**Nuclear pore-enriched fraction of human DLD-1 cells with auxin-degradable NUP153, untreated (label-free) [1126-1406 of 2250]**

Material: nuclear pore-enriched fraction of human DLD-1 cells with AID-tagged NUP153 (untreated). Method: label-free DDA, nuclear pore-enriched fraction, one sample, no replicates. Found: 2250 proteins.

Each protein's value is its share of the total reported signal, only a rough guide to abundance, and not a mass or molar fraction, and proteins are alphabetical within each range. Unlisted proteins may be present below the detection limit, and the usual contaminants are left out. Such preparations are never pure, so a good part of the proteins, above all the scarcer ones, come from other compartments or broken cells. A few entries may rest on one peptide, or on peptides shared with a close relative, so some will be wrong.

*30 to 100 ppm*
Gene name	Protein name	Annotated in
ABCC1	Multidrug resistance-associated protein 1	cell membrane and basolateral cell membrane
ABRAXAS1	BRCA1-A complex subunit Abraxas 1	nucleus
ALKBH5	RNA demethylase ALKBH5	nucleus
APOBEC3B	DNA dC->dU-editing enzyme APOBEC-3B	nucleus
ATP5F1B	ATP synthase F(1) complex subunit beta, mitochondrial	mitochondrion
BAZ1B	Tyrosine-protein kinase BAZ1B	nucleus
BBX	HMG box transcription factor BBX	nucleus
BSG	Basigin	melanosome and cell membrane
BYSL	Bystin	cytoplasm and nucleus
CBLL1	E3 ubiquitin-protein ligase Hakai	nucleus and nucleoplasm
CCDC50	Coiled-coil domain-containing protein 50	cytoplasm
CCT2	T-complex protein 1 subunit beta	cytoplasm
CCT8	T-complex protein 1 subunit theta	cytoplasm and cytoskeleton
CDC42	Cell division control protein 42 homolog	cell membrane and cytoplasm
CEBPB	CCAAT/enhancer-binding protein beta	nucleus and cytoplasm
CHID1	Chitinase domain-containing protein 1	secreted and lysosome
CLK3	Dual specificity protein kinase CLK3	nucleus and cytoplasm
CREB1	Cyclic AMP-responsive element-binding protein 1	nucleus
CSNK1D	Casein kinase I isoform delta	cytoplasm and nucleus
CUL3	Cullin-3	nucleus and Golgi
CWC22	Pre-mRNA-splicing factor CWC22 homolog	nucleus
DHX16	Pre-mRNA-splicing factor ATP-dependent RNA helicase DHX16	nucleus and nucleoplasm
DLD	Dihydrolipoyl dehydrogenase, mitochondrial	mitochondrion and nucleus
DOCK7	Dedicator of cytokinesis protein 7	cell projection and axon
DTX3L	E3 ubiquitin-protein ligase DTX3L	cytoplasm and nucleus
EDC3	Enhancer of mRNA-decapping protein 3	cytoplasm and p-body
EIF3I	Eukaryotic translation initiation factor 3 subunit I	cytoplasm
EIF4B	Eukaryotic translation initiation factor 4B	
EIF5A	Eukaryotic translation initiation factor 5A-1	cytoplasm and nucleus
EMSY	BRCA2-interacting transcriptional repressor EMSY	nucleus
FAM98A	Protein FAM98A	
FOSL2	Fos-related antigen 2	nucleus
GANAB	Neutral alpha-glucosidase AB	endoplasmic reticulum and Golgi
GNB1	Guanine nucleotide-binding protein G(I)/G(S)/G(T) subunit beta-1	
GRHL3	Grainyhead-like protein 3 homolog	nucleus
GTF2E2	Transcription initiation factor IIE subunit beta	nucleus
GTF2F1	General transcription factor IIF subunit 1	nucleus
GTF2H1	General transcription factor IIH subunit 1	nucleus
HADHB	Trifunctional enzyme subunit beta, mitochondrial	mitochondrion and endoplasmic reticulum
HELLS	Lymphoid-specific helicase	nucleus
HSD17B8	(3R)-3-hydroxyacyl-CoA dehydrogenase	mitochondrion
HSPD1	60 kDa heat shock protein, mitochondrial	mitochondrion
ING5	Inhibitor of growth protein 5	nucleus and chromosome
INO80	Chromatin-remodeling ATPase INO80	cytoplasm and nucleus
JMJD1C	Probable JmjC domain-containing histone demethylation protein 2C	nucleus
KANSL1	KAT8 regulatory NSL complex subunit 1	nucleus and chromosome
KHSRP	Far upstream element-binding protein 2	nucleus and cytoplasm
KPNA2	Importin subunit alpha-1	cytoplasm and nucleus
LBR	Delta(14)-sterol reductase LBR	nucleus and endoplasmic reticulum
LZTS2	Leucine zipper putative tumor suppressor 2	cytoplasm and cytoskeleton
MACROH2A1	Core histone macro-H2A.1	nucleus and chromosome
MAGI3	Membrane-associated guanylate kinase, WW and PDZ domain-containing protein 3	cell membrane and cell junction
MCRS1	Microspherule protein 1	nucleus and nucleolus
MEN1	Menin	nucleus
MISP3	Uncharacterized protein MISP3	
MORF4L2	Mortality factor 4-like protein 2	nucleus
MRM3	rRNA methyltransferase 3, mitochondrial	mitochondrion
MTUS1	Microtubule-associated tumor suppressor 1	mitochondrion and Golgi
NCKAP1	Nck-associated protein 1	cell membrane and cell projection
NCOA6	Nuclear receptor coactivator 6	nucleus
NKTR	NK-tumor recognition protein	cell membrane
NUP42	Nucleoporin NUP42	nucleus and nuclear pore complex
PABPN1	Polyadenylate-binding protein 2	nucleus and cytoplasm
PDIA3	Protein disulfide-isomerase A3	endoplasmic reticulum and melanosome
PFN1	Profilin-1	cytoplasm and cytoskeleton
PIK3C2A	Phosphatidylinositol 4-phosphate 3-kinase C2 domain-containing subunit alpha	cell membrane and cytoplasmic vesicle
PNO1	RNA-binding protein PNO1	nucleus and nucleolus
POGLUT1	Protein O-glucosyltransferase 1	endoplasmic reticulum
POLR1H	DNA-directed RNA polymerase I subunit RPA12	nucleus and nucleolus
POLR2A	DNA-directed RNA polymerase II subunit RPB1	
PPFIA1	Liprin-alpha-1	cytoplasm and cell cortex
PRKCI	Protein kinase C iota type	cytoplasm and membrane
PRPF31	U4/U6 small nuclear ribonucleoprotein Prp31	nucleus and cajal body
PYM1	Partner of Y14 and mago	cytoplasm and nucleus
QSOX1	Sulfhydryl oxidase 1	Golgi and secreted
RNGTT	mRNA-capping enzyme	nucleus
RPL27A	Large ribosomal subunit protein uL15	cytoplasm
RPL7A	Large ribosomal subunit protein eL8	cytoplasm
RPS10	Small ribosomal subunit protein eS10	cytoplasm and nucleus
RPS11	Small ribosomal subunit protein uS17	cytoplasm and nucleus
RPS21	Small ribosomal subunit protein eS21	cytoplasm and cytosol
RPS6	Small ribosomal subunit protein eS6	cytoplasm and nucleus
RRP12	RRP12-like protein	nucleus and nucleolus
RSRC1	Serine/Arginine-related protein 53	nucleus and cytoplasm
RTF1	RNA polymerase-associated protein RTF1 homolog	nucleus and nucleoplasm
SHKBP1	SH3KBP1-binding protein 1	lysosome
SHOC2	Leucine-rich repeat protein SHOC-2	cytoplasm and nucleus
SKP1	S-phase kinase-associated protein 1	
SLC16A1	Monocarboxylate transporter 1	cell membrane and basolateral cell membrane
SNRPA1	U2 small nuclear ribonucleoprotein A'	nucleus
SNX9	Sorting nexin-9	cytoplasmic vesicle membrane and cell membrane
SRCAP	Helicase SRCAP	nucleus
SRP14	Signal recognition particle 14 kDa protein	cytoplasm
SRPRA	Signal recognition particle receptor subunit alpha	endoplasmic reticulum
SYTL2	Synaptotagmin-like protein 2	cytoplasm and cell membrane
TADA2B	Transcriptional adapter 2-beta	nucleus
TAF10	Transcription initiation factor TFIID subunit 10	nucleus
TAF9	Transcription initiation factor TFIID subunit 9	nucleus
TFRC	Transferrin receptor protein 1	cell membrane and melanosome
TUFM	Elongation factor Tu, mitochondrial	mitochondrion
WIZ	Protein Wiz	nucleus
YWHAZ	14-3-3 protein zeta/delta	cytoplasm and melanosome
ZNF609	Zinc finger protein 609	nucleus

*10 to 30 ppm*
Symbol	Name	Annotated in
ACAA2	3-ketoacyl-CoA thiolase, mitochondrial	mitochondrion
ACTR8	Actin-related protein 8	nucleus and chromosome
AP3M1	AP-3 complex subunit mu-1	Golgi and cytoplasmic vesicle membrane
APOBEC3C	DNA dC->dU-editing enzyme APOBEC-3C	nucleus and cytoplasm
APPL2	DCC-interacting protein 13-beta	early endosome membrane and nucleus
APTX	Aprataxin	nucleus and nucleoplasm
ARHGEF2	Rho guanine nucleotide exchange factor 2	cytoplasm and cytoskeleton
ARPC3	Actin-related protein 2/3 complex subunit 3	cytoplasm and cytoskeleton
ASF1A	Histone chaperone ASF1A	nucleus and chromosome
ATF7IP	Activating transcription factor 7-interacting protein 1	nucleus
ATP6V0A1	V-type proton ATPase 116 kDa subunit a 1	cytoplasmic vesicle and clathrin-coated vesicle membrane
ATP6V1B2	V-type proton ATPase subunit B, brain isoform	apical cell membrane and melanosome
BABAM2	BRISC and BRCA1-A complex member 2	cytoplasm and nucleus
BACC1	BPTF-associated chromatin complex component 1	nucleus
BAZ2A	Bromodomain adjacent to zinc finger domain protein 2A	nucleus and nucleolus
BCCIP	BRCA2 and CDKN1A-interacting protein	nucleus and cytoplasm
BCL7A	B-cell CLL/lymphoma 7 protein family member A	
BCL7B	B-cell CLL/lymphoma 7 protein family member B	
BOP1	Ribosome biogenesis protein BOP1	nucleus and nucleolus
BRAP	BRCA1-associated protein	cytoplasm
BRCA1	Breast cancer type 1 susceptibility protein	nucleus and chromosome
BRCC3	Lys-63-specific deubiquitinase BRCC36	nucleus and cytoplasm
BTAF1	TATA-binding protein-associated factor 172	nucleus
BUD13	BUD13 homolog	nucleus
BUD31	Protein BUD31 homolog	nucleus
CAAP1	Caspase activity and apoptosis inhibitor 1	
CACTIN	Splicing factor Cactin	nucleus and cytoplasm
CAMSAP1	Calmodulin-regulated spectrin-associated protein 1	cytoplasm and cytoskeleton
CCT3	T-complex protein 1 subunit gamma	cytoplasm
CDCA8	Borealin	nucleus and nucleolus
CEMIP	Cell migration-inducing and hyaluronan-binding protein	nucleus and cytoplasm
CENPU	Centromere protein U	cytoplasm and nucleus
CEP131	Centrosomal protein of 131 kDa	cytoplasm and cytoskeleton
CEP170	Centrosomal protein of 170 kDa	cytoplasm and cytoskeleton
CEP192	Centrosomal protein of 192 kDa	cytoplasm and cytoskeleton
CLASRP	CLK4-associating serine/arginine rich protein	nucleus
CLEC3B	Tetranectin	secreted
CNN2	Calponin-2	
COBL	Protein cordon-bleu	cell membrane and cytoplasm
CORO7	Coronin-7	Golgi and cytoplasmic vesicle
CRIPT	Cysteine-rich PDZ-binding protein	cytoplasm and synapse
CRYZL1	Quinone oxidoreductase-like protein 1	early endosome
CS	Citrate synthase, mitochondrial	mitochondrion
CTSD	Cathepsin D	lysosome and melanosome
CYCS	Cytochrome c	mitochondrion
DAZAP1	DAZ-associated protein 1	cytoplasm and nucleus
DCAF7	DDB1- and CUL4-associated factor 7	cytoplasm and nucleus
DDX10	Probable ATP-dependent RNA helicase DDX10	cytoplasm and nucleus
DHX33	ATP-dependent RNA helicase DHX33	nucleus and nucleolus
DHX36	ATP-dependent DNA/RNA helicase DHX36	nucleus and cytoplasm
DHX8	ATP-dependent RNA helicase DHX8	nucleus
DST	Dystonin	cytoplasm and cytoskeleton
EIF3J	Eukaryotic translation initiation factor 3 subunit J	cytoplasm
EMC7	Endoplasmic reticulum membrane protein complex subunit 7	endoplasmic reticulum
EPB41L5	Band 4.1-like protein 5	cytoplasm and cell junction
EPC1	Enhancer of polycomb homolog 1	nucleus and cytoplasm
EPS8L2	Epidermal growth factor receptor kinase substrate 8-like protein 2	cytoplasm and cell projection
ETF1	Eukaryotic peptide chain release factor subunit 1	cytoplasm
FAM76B	Protein FAM76B	nucleus
FAM83D	Protein FAM83D	cytoplasm and cytoskeleton
FMNL2	Formin-like protein 2	cytoplasm
FNDC3B	Fibronectin type III domain-containing protein 3B	membrane
FXR2	RNA-binding protein FXR2	cytoplasm and cytoplasmic ribonucleoprotein granule
GATAD1	GATA zinc finger domain-containing protein 1	nucleus
GIPC1	PDZ domain-containing protein GIPC1	cytoplasm and membrane
GPATCH8	G patch domain-containing protein 8	
GTF2E1	General transcription factor IIE subunit 1	nucleus
HADHA	Trifunctional enzyme subunit alpha, mitochondrial	mitochondrion
HBS1L	HBS1-like protein	cytoplasm
HDGFL2	Hepatoma-derived growth factor-related protein 2	nucleus and cytoplasm
HDLBP	Vigilin	cytoplasm and nucleus
HMGN2	Non-histone chromosomal protein HMG-17	nucleus and cytoplasm
HMMR	Hyaluronan mediated motility receptor	cell surface and cytoplasm
HNRNPF	Heterogeneous nuclear ribonucleoprotein F	nucleus and nucleoplasm
HNRNPUL2	Heterogeneous nuclear ribonucleoprotein U-like protein 2	nucleus
HPF1	Histone PARylation factor 1	chromosome and nucleus
HSDL2	Hydroxysteroid dehydrogenase-like protein 2	peroxisome and mitochondrion
ING3	Inhibitor of growth protein 3	nucleus
ITGAV	Integrin alpha-V	cell membrane and cell junction
ITPR3	Inositol 1,4,5-trisphosphate-gated calcium channel ITPR3	endoplasmic reticulum and cytoplasmic vesicle
JUNB	Transcription factor JunB	nucleus
KANSL2	KAT8 regulatory NSL complex subunit 2	nucleus and mitochondrion
KIN	DNA/RNA-binding protein KIN17	nucleus and cytoplasm
KLC4	Kinesin light chain 4	cytoplasm and cytoskeleton
KMT2C	Histone-lysine N-methyltransferase 2C	nucleus
KNOP1	Lysine-rich nucleolar protein 1	nucleus and nucleolus
LDHA	L-lactate dehydrogenase A chain	cytoplasm
LIN7C	Protein lin-7 homolog C	cell membrane and basolateral cell membrane
LRCH4	Leucine-rich repeat and calponin homology domain-containing protein 4	cell membrane
LRIF1	Ligand-dependent nuclear receptor-interacting factor 1	chromosome and nucleus
LRRFIP1	Leucine-rich repeat flightless-interacting protein 1	nucleus and cytoplasm
LSM14A	Protein LSM14 homolog A	cytoplasm and p-body
MED29	Mediator of RNA polymerase II transcription subunit 29	nucleus
MLF2	Myeloid leukemia factor 2	cytoplasm and nucleus
MSL1	Male-specific lethal 1 homolog	nucleus and nucleoplasm
MUC13	Mucin-13	cell membrane and apical cell membrane
NCAPH	Condensin complex subunit 2	nucleus and cytoplasm
NCKIPSD	NCK-interacting protein with SH3 domain	nucleus
NEDD8	Ubiquitin-like protein NEDD8	nucleus
NFIA	Nuclear factor 1 A-type	nucleus
NFIX	Nuclear factor 1 X-type	nucleus
NFX1	Transcriptional repressor NF-X1	nucleus
NFYC	Nuclear transcription factor Y subunit gamma	nucleus
NXT1	NTF2-related export protein 1	nucleus and cytoplasm
ODF2	Outer dense fiber protein 2	cytoplasm and cytoskeleton
OLA1	Obg-like ATPase 1	cytoplasm and nucleus
PABPC1	Polyadenylate-binding protein 1	cytoplasm and stress granule
PACSIN3	Protein kinase C and casein kinase substrate in neurons protein 3	cytoplasm and cell membrane
PDAP1	28 kDa heat- and acid-stable phosphoprotein	
PDE4DIP	Myomegalin	Golgi and cytoplasm
PES1	Pescadillo homolog	nucleus and nucleolus
PHC1	Polyhomeotic-like protein 1	nucleus
PHF14	PHD finger protein 14	nucleus and chromosome
PHRF1	PHD and RING finger domain-containing protein 1	
PLBD1	Phospholipase B-like 1	lysosome
PLCD3	1-phosphatidylinositol 4,5-bisphosphate phosphodiesterase delta-3	membrane and cytoplasm
PLOD1	Procollagen-lysine,2-oxoglutarate 5-dioxygenase 1	rough endoplasmic reticulum membrane
POLA2	DNA polymerase alpha subunit B	nucleus
POLR2B	DNA-directed RNA polymerase II subunit RPB2	nucleus
PPAN	Suppressor of SWI4 1 homolog	nucleus and nucleolus
PPIE	Peptidyl-prolyl cis-trans isomerase E	nucleus
PPP1CC	Serine/threonine-protein phosphatase PP1-gamma catalytic subunit	cytoplasm and nucleus
PRKRIP1	PRKR-interacting protein 1	nucleus and nucleolus
PRNP	Major prion protein	cell membrane and Golgi
PSMD7	26S proteasome non-ATPase regulatory subunit 7	
PTPN6	Tyrosine-protein phosphatase non-receptor type 6	cytoplasm and nucleus
PYCR2	Pyrroline-5-carboxylate reductase 2	cytoplasm and mitochondrion
RBM19	Probable RNA-binding protein 19	nucleus and nucleolus
RGPD5	RANBP2-like and GRIP domain-containing protein 5/6	cytoplasm
RIOX2	Ribosomal oxygenase 2	nucleus and nucleolus
RPL17	Large ribosomal subunit protein uL22	cytoplasm
RPL18A	Large ribosomal subunit protein eL20	cytoplasm
RPL29	Large ribosomal subunit protein eL29	cytoplasm
RPL7	Large ribosomal subunit protein uL30	cytoplasm
RPL9	Large ribosomal subunit protein uL6	cytoplasm
RPRD2	Regulation of nuclear pre-mRNA domain-containing protein 2	
RPS18	Small ribosomal subunit protein uS13	cytoplasm
RPS28	Small ribosomal subunit protein eS28	cytoplasm and cytosol
RRP7A	Ribosomal RNA-processing protein 7 homolog A	nucleus and nucleolus
SCAF4	SR-related and CTD-associated factor 4	nucleus
SCCPDH	Saccharopine dehydrogenase-like oxidoreductase	
SEC23B	Protein transport protein Sec23B	cytoplasmic vesicle and copii-coated vesicle membrane
SF3A2	Splicing factor 3A subunit 2	nucleus
SGF29	SAGA-associated factor 29	nucleus
SIRT6	NAD-dependent protein deacylase sirtuin-6	nucleus and chromosome
SLC25A3	Solute carrier family 25 member 3	mitochondrion
SLC25A5	ADP/ATP translocase 2	mitochondrion and membrane
SLU7	Pre-mRNA-splicing factor SLU7	nucleus and cytoplasm
SMN1	Survival motor neuron protein	nucleus and gem
SNIP1	Smad nuclear-interacting protein 1	nucleus
SPATS2L	SPATS2-like protein	cytoplasm and nucleus
STEEP1	STING ER exit protein	cytoplasm and endoplasmic reticulum
SYNJ2	Synaptojanin-2	cytoplasm and cell membrane
TAF3	Transcription initiation factor TFIID subunit 3	nucleus
TAF9B	Transcription initiation factor TFIID subunit 9B	nucleus
TARDBP	TAR DNA-binding protein 43	nucleus and cytoplasm
TAX1BP1	Tax1-binding protein 1	cytoplasm and mitochondrion
TBC1D10B	TBC1 domain family member 10B	cytoplasm and cell membrane
TMEM201	Transmembrane protein 201	nucleus and cytoplasm
TPP2	Tripeptidyl-peptidase 2	cytoplasm and nucleus
TRIM15	E3 ubiquitin-protein ligase TRIM15	cytoplasm and nucleus
TRMT6	tRNA (adenine(58)-N(1))-methyltransferase non-catalytic subunit TRM6	nucleus
TSR1	Pre-rRNA-processing protein TSR1 homolog	nucleus and nucleolus
TUBB4B	Tubulin beta-4B chain	cytoplasm and cytoskeleton
UBN1	Ubinuclein-1	nucleus and nucleoplasm
UBN2	Ubinuclein-2	
UCHL5	Ubiquitin carboxyl-terminal hydrolase isozyme L5	cytoplasm and nucleus
UPF1	Regulator of nonsense transcripts 1	cytoplasm and p-body
UPF3B	Regulator of nonsense transcripts 3B	nucleus and cytoplasm
USP36	Ubiquitin carboxyl-terminal hydrolase 36	nucleus and nucleolus
VDAC3	Non-selective voltage-gated ion channel VDAC3	mitochondrion and membrane
WDR46	WD repeat-containing protein 46	nucleus and nucleolus
WDR55	WD repeat-containing protein 55	nucleus and nucleolus
WDR6	tRNA (34-2'-O)-methyltransferase regulator WDR6	cytoplasm
WDR74	WD repeat-containing protein 74	nucleus and nucleolus
YY1	Transcriptional repressor protein YY1	nucleus
ZHX1	Zinc fingers and homeoboxes protein 1	nucleus
ZNF516	Zinc finger protein 516	nucleus